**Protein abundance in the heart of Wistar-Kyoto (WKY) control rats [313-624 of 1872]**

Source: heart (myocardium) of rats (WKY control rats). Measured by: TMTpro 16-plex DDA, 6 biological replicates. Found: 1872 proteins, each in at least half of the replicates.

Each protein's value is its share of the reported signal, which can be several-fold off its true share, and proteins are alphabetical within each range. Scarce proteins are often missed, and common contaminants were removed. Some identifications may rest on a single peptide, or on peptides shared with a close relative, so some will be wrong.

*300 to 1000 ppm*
- Acta1 (Actin, alpha skeletal muscle)
- Aifm1 (Apoptosis-inducing factor 1, mitochondrial)
- Akr1c15 (Aldo-keto reductase family 1 member C15)
- Aldh4a1 (Delta-1-pyrroline-5-carboxylate dehydrogenase, mitochondrial)
- Aldh9a1 (4-trimethylaminobutyraldehyde dehydrogenase)
- Anxa2 (Annexin A2)
- Decr1 (2,4-dienoyl-CoA reductase [(3E)-enoyl-CoA-producing], mitochondrial)
- Dmd (Dystrophin)
- Fhl1 (Four and a half LIM domains protein 1)
- Flnc (Filamin-C)
- Gsta4 (Glutathione S-transferase alpha-4)
- Kif5b (Kinesin-1 heavy chain)
- Maoa (Amine oxidase [flavin-containing] A)
- Mecr (Enoyl-[acyl-carrier-protein] reductase, mitochondrial)
- Naxe (NAD(P)H-hydrate epimerase)
- Ncl (Nucleolin)
- Pgls (6-phosphogluconolactonase)
- Ppp2r1b (Serine/threonine-protein phosphatase 2A 65 kDa regulatory subunit A beta isoform)
- Synpo (Synaptopodin)
- Tmpo (Lamina-associated polypeptide 2, isoform beta)
- Uba1 (Ubiquitin-like modifier-activating enzyme 1)
- Ywhaq (14-3-3 protein theta)

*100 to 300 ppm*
- Acaa1a (3-ketoacyl-CoA thiolase A, peroxisomal)
- Acp1 (Low molecular weight phosphotyrosine protein phosphatase)
- Acsf2 (Medium-chain acyl-CoA ligase ACSF2, mitochondrial)
- Acy1a (Aminoacylase-1A)
- Acyp2 (Acylphosphatase-2)
- Agt (Angiotensinogen)
- Ahcy (Adenosylhomocysteinase)
- Ak3 (GTP:AMP phosphotransferase AK3, mitochondrial)
- Akap2 (A-kinase anchor protein 2)
- Akr7a2 (Aflatoxin B1 aldehyde reductase member 2)
- Aldh1a1 (Aldehyde dehydrogenase 1A1)
- Aldh7a1 (Alpha-aminoadipic semialdehyde dehydrogenase)
- Ankrd1 (Ankyrin repeat domain-containing protein 1)
- Anp32e (Acidic leucine-rich nuclear phosphoprotein 32 family member E)
- Anxa1 (Annexin A1)
- Anxa3 (Annexin A3)
- Apoa4 (Apolipoprotein A-IV)
- Apoc1 (Apolipoprotein C-I)
- Apoh (Beta-2-glycoprotein 1)
- Arl6ip5 (PRA1 family protein 3)
- Arpc5l (Actin-related protein 2/3 complex subunit 5-like protein)
- Asah1 (Acid ceramidase)
- Atic (Bifunctional purine biosynthesis protein ATIC)
- Atox1 (Copper transport protein ATOX1)
- Atp1b1 (Sodium/potassium-transporting ATPase subunit beta-1)
- Atp5mg (ATP synthase F(0) complex subunit g, mitochondrial)
- Atp5mk (ATP synthase F(0) complex subunit k, mitochondrial)
- Atxn10 (Ataxin-10)
- Bckdhb (2-oxoisovalerate dehydrogenase subunit beta, mitochondrial)
- Bgn (Biglycan)
- Bzw2 (eIF5-mimic protein 1)
- C9 (Complement component C9)
- Ca2 (Carbonic anhydrase 2)
- Cacna2d1 (Voltage-dependent calcium channel subunit alpha-2/delta-1)
- Cald1 (Non-muscle caldesmon)
- Calu (Calumenin)
- Capg (Macrophage-capping protein)
- Capns1 (Calpain small subunit 1)
- Caprin1 (Caprin-1)
- Capzb (F-actin-capping protein subunit beta)
- Cast (Calpastatin)
- Cat (Catalase)
- Cavin3 (Caveolae-associated protein 3)
- Cavin4 (Caveolae-associated protein 4)
- Cbr1 (Carbonyl reductase [NADPH] 1)
- Cct3 (T-complex protein 1 subunit gamma)
- Cd47 (Leukocyte surface antigen CD47)
- Cd59 (CD59 glycoprotein)
- Cdnf (Cerebral dopamine neurotrophic factor)
- CEFIP (Cardiac-enriched FHL2-interacting protein)
- Ces1c (Carboxylesterase 1C)
- Ces1d (Carboxylesterase 1D)
- Cfi (Complement factor I)
- Ciapin1 (Anamorsin)
- Clta (Clathrin light chain A)
- Cltc (Clathrin heavy chain 1)
- Clu (Clusterin)
- Clybl (Citramalyl-CoA lyase, mitochondrial)
- Cmbl (Carboxymethylenebutenolidase homolog)
- Cnbp (CCHC-type zinc finger nucleic acid binding protein)
- Cndp2 (Cytosolic non-specific dipeptidase)
- Cops8 (COP9 signalosome complex subunit 8)
- Coq7 (NADPH-dependent 3-demethoxyubiquinone 3-hydroxylase, mitochondrial)
- Cox6a1 (Cytochrome c oxidase subunit 6A1, mitochondrial)
- Cp (Ceruloplasmin)
- Cpq (Carboxypeptidase Q)
- Crat (Carnitine O-acetyltransferase)
- Crip1 (Cysteine-rich protein 1)
- Cttn (Src substrate cortactin)
- Cuta (Protein CutA)
- Cyb5b (Cytochrome b5 type B)
- Cyb5r3 (NADH-cytochrome b5 reductase 3)
- Cygb (Cytoglobin)
- Ddah1 (N(G),N(G)-dimethylarginine dimethylaminohydrolase 1)
- Dhrs4 (Dehydrogenase/reductase SDR family member 4)
- Dmac2l (ATP synthase subunit s, mitochondrial)
- Dnm1l (Dynamin-1-like protein)
- Dpysl2 (Dihydropyrimidinase-related protein 2)
- Dynll2 (Dynein light chain 2, cytoplasmic)
- Edf1 (Endothelial differentiation-related factor 1)
- Eef1a1 (Elongation factor 1-alpha 1)
- Eef1d (Elongation factor 1-delta)
- Ehd2 (EH domain-containing protein 2)
- Eif3j (Eukaryotic translation initiation factor 3 subunit J)
- Eif5a (Eukaryotic translation initiation factor 5A-1)
- Elob (Elongin-B)
- Ensa (Alpha-endosulfine)
- Erp29 (Endoplasmic reticulum resident protein 29)
- Fahd2a (Oxaloacetate tautomerase Fahd2a, mitochondrial)
- Fam162a (Protein FAM162A)
- Fam98a (Protein FAM98A)
- Fbln5 (Fibulin-5)
- Fdx1 (Adrenodoxin, mitochondrial)
- Fetub (Fetuin-B)
- Fgb (Fibrinogen beta chain)
- Fkbp1a (Peptidyl-prolyl cis-trans isomerase FKBP1A)
- Fubp1 (Far upstream element-binding protein 1)
- Fxn (Frataxin, mitochondrial)
- Gda (Guanine deaminase)
- Gdi2 (Rab GDP dissociation inhibitor beta)
- Glrx3 (Glutaredoxin-3)
- Glud1 (Glutamate dehydrogenase 1, mitochondrial)
- Grpel1 (GrpE protein homolog 1, mitochondrial)
- Gsn (Gelsolin)
- Gsta3 (Glutathione S-transferase alpha-3)
- Gstk1 (Glutathione S-transferase kappa 1)
- Gsto1 (Glutathione S-transferase omega-1)
- Gstz1 (Maleylacetoacetate isomerase)
- Gys1 (Glycogen [starch] synthase, muscle)
- Hibch (3-hydroxyisobutyryl-CoA hydrolase, mitochondrial)
- Hk1 (Hexokinase-1)
- Hmga1 (High mobility group protein HMG-I/HMG-Y)
- Hmgb2 (High mobility group protein B2)
- Hmgcl (Hydroxymethylglutaryl-CoA lyase, mitochondrial)
- Hnrnpa2b1 (Heterogeneous nuclear ribonucleoproteins A2/B1)
- Hnrnpf (Heterogeneous nuclear ribonucleoprotein F)
- Hp1bp3 (Heterochromatin protein 1-binding protein 3)
- Hsp90aa1 (Heat shock protein HSP 90-alpha)
- Hspa4 (Heat shock 70 kDa protein 4)
- Idh3B (Isocitrate dehydrogenase [NAD] subunit beta, mitochondrial)
- Idh3g (Isocitrate dehydrogenase [NAD] subunit gamma 1, mitochondrial)
- Igh-1a (Ig gamma-2B chain C region)
- Ilk (Scaffold protein ILK)
- Itpa (Inosine triphosphate pyrophosphatase)
- Jph2 (Junctophilin-2)
- Kyat3 (Kynurenine--oxoglutarate transaminase 3)
- Lonp1 (Lon protease homolog, mitochondrial)
- Lpp (Lipoma-preferred partner homolog)
- Lrrc59 (Leucine-rich repeat-containing protein 59)
- Lypla2 (Acyl-protein thioesterase 2)
- Lzic (Protein LZIC)
- Macroh2a1 (Core histone macro-H2A.1)
- Manf (Mesencephalic astrocyte-derived neurotrophic factor)
- Map1 (T-kininogen 1)
- Map1a (Microtubule-associated protein 1A)
- Marcks (Myristoylated alanine-rich C-kinase substrate)
- Mavs (Mitochondrial antiviral-signaling protein)
- Mccc2 (Methylcrotonoyl-CoA carboxylase beta chain, mitochondrial)
- Mcpt1 (Mast cell protease 1)
- Mcts1 (Malignant T-cell-amplified sequence 1)
- Mecp2 (Methyl-CpG-binding protein 2)
- Mlip (Muscular LMNA-interacting protein)
- Mpst (3-mercaptopyruvate sulfurtransferase)
- Msn (Moesin)
- Mt-co3 (Cytochrome c oxidase subunit 3)
- Mt-nd1 (NADH-ubiquinone oxidoreductase chain 1)
- Mt-nd4 (NADH-ubiquinone oxidoreductase chain 4)
- Mt-nd5 (NADH-ubiquinone oxidoreductase chain 5)
- Mug1 (Murinoglobulin-1)
- Mvp (Major vault protein)
- Myh9 (Myosin-9)
- Myl9 (Myosin regulatory light polypeptide 9)
- Mylk3 (Myosin light chain kinase 3)
- Myzap (Myocardial zonula adherens protein)
- Nap1l1 (Nucleosome assembly protein 1-like 1)
- Ndufv3 (NADH dehydrogenase [ubiquinone] flavoprotein 3, mitochondrial)
- Nenf (Neudesin)
- Nid1 (Nidogen-1)
- Nit2 (Omega-amidase NIT2)
- Nol3 (Nucleolar protein 3)
- Npm1 (Nucleophosmin)
- Nsfl1c (NSFL1 cofactor p47)
- Nt5e (5'-nucleotidase)
- Nucb1 (Nucleobindin-1)
- Nucb2 (Nucleobindin-2)
- Nudt19 (Acyl-coenzyme A diphosphatase NUDT19)
- Nutf2 (Nuclear transport factor 2)
- Ola1 (Obg-like ATPase 1)
- Otub1 (Ubiquitin thioesterase OTUB1)
- Pacsin2 (Protein kinase C and casein kinase substrate in neurons 2 protein)
- Pafah1b2 (Platelet-activating factor acetylhydrolase IB subunit alpha2)
- Palmd (Palmdelphin)
- Parva (Alpha-parvin)
- Pbxip1 (Pre-B-cell leukemia transcription factor-interacting protein 1)
- Pccb (Propionyl-CoA carboxylase beta chain, mitochondrial)
- Pdk1 ([Pyruvate dehydrogenase (acetyl-transferring)] kinase isozyme 1, mitochondrial)
- Pdlim7 (PDZ and LIM domain protein 7)
- Pfdn2 (Prefoldin subunit 2)
- Pfn1 (Profilin-1)
- Pgrmc1 (Membrane-associated progesterone receptor component 1)
- Pls3 (Plastin-3)
- Pmpca (Mitochondrial-processing peptidase subunit alpha)
- Ppib (Peptidyl-prolyl cis-trans isomerase B)
- Ppid (Peptidyl-prolyl cis-trans isomerase D)
- Ppif (Peptidyl-prolyl cis-trans isomerase F, mitochondrial)
- Ppp1ca (Serine/threonine-protein phosphatase PP1-alpha catalytic subunit)
- Ppp1r2 (Protein phosphatase inhibitor 2)
- Ppp2cb (Serine/threonine-protein phosphatase 2A catalytic subunit beta isoform)
- Prkaca (cAMP-dependent protein kinase catalytic subunit alpha)
- Psma1 (Proteasome subunit alpha type-1)
- Psma6 (Proteasome subunit alpha type-6)
- Psmc1 (26S proteasome regulatory subunit 4)
- Psmd11 (26S proteasome non-ATPase regulatory subunit 11)
- Ptgr2 (Prostaglandin reductase 2)
- Ptpn11 (Tyrosine-protein phosphatase non-receptor type 11)
- Pyurf (Protein preY, mitochondrial)
- Rab10 (Ras-related protein Rab-10)
- Rac1 (Ras-related C3 botulinum toxin substrate 1)
- Ran (GTP-binding nuclear protein Ran)
- Reep5 (Receptor expression-enhancing protein 5)
- Rhoa (Transforming protein RhoA)
- Rmdn1 (Regulator of microtubule dynamics protein 1)
- Rpl10a (Large ribosomal subunit protein uL1)
- Rpl17 (Large ribosomal subunit protein uL22)
- Rpl24 (Large ribosomal subunit protein eL24)
- Rpl35 (Large ribosomal subunit protein uL29)
- Rpl38 (Large ribosomal subunit protein eL38)
- Rpl4 (Large ribosomal subunit protein uL4)
- Rps12 (Small ribosomal subunit protein eS12)
- Rps13 (Small ribosomal subunit protein uS15)
- Rps17 (Small ribosomal subunit protein eS17)
- Rps3a (Small ribosomal subunit protein eS1)
- Rps4x (Small ribosomal subunit protein eS4)
- Rps5 (Small ribosomal subunit protein uS7)
- Rtn4 (Reticulon-4)
- Rwdd4 (RWD domain-containing protein 4)
- Ryr2 (Ryanodine receptor 2)
- S100a11 (Protein S100-A11)
- S100a9 (Protein S100-A9)
- Samm50 (Sorting and assembly machinery component 50 homolog)
- Sarnp (SAP domain-containing ribonucleoprotein)
- Scarb2 (Lysosome membrane protein 2)
- Serpina3l (Serine protease inhibitor A3L)
- Serpina6 (Corticosteroid-binding globulin)
- Serpinh1 (Serpin H1)
- Sgta (Small glutamine-rich tetratricopeptide repeat-containing protein alpha)
- Sh3kbp1 (SH3 domain-containing kinase-binding protein 1)
- Skp1 (S-phase kinase-associated protein 1)
- Slc25a11 (Mitochondrial 2-oxoglutarate/malate carrier protein)
- Slc25a20 (Mitochondrial carnitine/acylcarnitine carrier protein)
- Slc4a1 (Band 3 anion transport protein)
- Slmap (Sarcolemmal membrane-associated protein)
- Smim20 (Small integral membrane protein 20)
- Ssr1 (Translocon-associated protein subunit alpha)
- Stoml2 (Stomatin-like protein 2, mitochondrial)
- Stx8 (Syntaxin-8)
- Taldo1 (Transaldolase)
- Tbca (Tubulin-specific chaperone A)
- Tfrc (Transferrin receptor protein 1)
- Tgm2 (Protein-glutamine gamma-glutamyltransferase 2)
- Tomm70 (Mitochondrial import receptor subunit TOM70)
- Tpd52l2 (Tumor protein D54)
- Tppp (Tubulin polymerization-promoting protein)
- Tppp3 (Tubulin polymerization-promoting protein family member 3)
- Tpt1 (Translationally-controlled tumor protein)
- Tst (Thiosulfate sulfurtransferase)
- Tuba1a (Tubulin alpha-1A chain)
- Txn2 (Thioredoxin, mitochondrial)
- Txndc12 (Thioredoxin domain-containing protein 12)
- Txnrd2 (Thioredoxin reductase 2, mitochondrial)
- Ube2v2 (Ubiquitin-conjugating enzyme E2 variant 2)
- Ubl4a (Ubiquitin-like protein 4A)
- Ubxn1 (UBX domain-containing protein 1)
- Uqcrh (Cytochrome b-c1 complex subunit 6, mitochondrial)
- Vcp (Transitional endoplasmic reticulum ATPase)
- Vdac3 (Non-selective voltage-gated ion channel VDAC3)
- Vps25 (Vacuolar protein-sorting-associated protein 25)

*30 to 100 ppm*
- Aco1 (Cytoplasmic aconitate hydratase)
- Adh5 (Alcohol dehydrogenase class-3)
- Arl8b (ADP-ribosylation factor-like protein 8B)
- Ccdc51 (Mitochondrial potassium channel)
- Cd1d (Antigen-presenting glycoprotein CD1d)
- Cops2 (COP9 signalosome complex subunit 2)
- Cryz (Quinone oxidoreductase)
- Cyb5r1 (NADH-cytochrome b5 reductase 1)
- Dstn (Destrin)
- Eloc (Elongin-C)
- Epdr1 (Mammalian ependymin-related protein 1)
- Glod4 (Glyoxalase domain-containing protein 4)
- Gpsm1 (G-protein-signaling modulator 1)
- Hnrnph2 (Heterogeneous nuclear ribonucleoprotein H2)
- Hspa1a (Heat shock 70 kDa protein 1A)
- Iah1 (Isoamyl acetate-hydrolyzing esterase 1 homolog)
- Lamp1 (Lysosome-associated membrane glycoprotein 1)
- Mbnl2 (Muscleblind-like protein 2)
- Mrps31 (Small ribosomal subunit protein mS31)
- Mtfr1l (Mitochondrial fission regulator 1-like)
- Pdcd6ip (Programmed cell death 6-interacting protein)
- Pfkm (ATP-dependent 6-phosphofructokinase, muscle type)
- Ptges3 (Prostaglandin E synthase 3)
- Rab7a (Ras-related protein Rab-7a)
- Rbmxl1 (RNA binding motif protein, X-linked-like-1)
- Rpl6 (Large ribosomal subunit protein eL6)
- Rplp0 (Large ribosomal subunit protein uL10)
- Rpsa (Small ribosomal subunit protein uS2)
- Safb (Scaffold attachment factor B1)
- Septin9 (Septin-9)
- Sptbn2 (Spectrin beta chain, non-erythrocytic 2)
- Stx12 (Syntaxin-12)
- Wdr1 (WD repeat-containing protein 1)